Protein VTE6, chloroplastic (VTE6), Arabidopsis thaliana [Q9SYM0]

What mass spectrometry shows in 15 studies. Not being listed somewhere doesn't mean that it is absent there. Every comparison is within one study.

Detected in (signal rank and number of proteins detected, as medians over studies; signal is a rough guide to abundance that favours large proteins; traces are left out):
root — rank 2000 of 5700 (2 studies, 710 to 3300)
shoot — rank 2500 of 6000 (3 studies, 2500 to 2800)
leaf — rank 1900 of 2900 (2 studies, 1700 to 2000)
seedling — rank 2700 of 4500 (2 studies, 2400 to 3100)
seed — rank 4200 of 7800 (1 study)
whole plant — rank 4300 of 7400 (2 studies, 2300 to 6200)

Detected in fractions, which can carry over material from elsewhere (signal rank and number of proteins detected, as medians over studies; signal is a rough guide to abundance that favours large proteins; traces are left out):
shoot, thylakoids — rank 500 of 2600 (1 study)
chloroplasts — rank 970 of 3700 (1 study)

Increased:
nitrogen starvation vs control with nitrogen, in atg8 nine-gene mutant — Arabidopsis thaliana plants — 1.6× (n=4)

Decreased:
nitrogen starvation vs control with nitrogen — Arabidopsis thaliana Col-0 plants — 2.8× (n=4)

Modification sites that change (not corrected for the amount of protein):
K161 ubiquitination (K-ε-GG) (Q9SYM0): dexamethasone (10 µM, 6 h, VND7 induction) vs mock, in VND7-VP16-GR line — 10-day-old Arabidopsis thaliana seedlings — 9.3× higher (n=4)